== LOC100054688 – Xanthine dehydrogenase/oxidase, Equus caballus ==

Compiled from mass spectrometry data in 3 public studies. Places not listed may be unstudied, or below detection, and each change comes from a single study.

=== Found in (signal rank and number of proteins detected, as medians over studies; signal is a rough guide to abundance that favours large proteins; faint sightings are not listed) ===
• dental pulp | #600 of 880 (1 study)
• right atrium | #2000 of 3000 (1 study)
• superficial digital flexor tendon | #2900 of 4600 (1 study)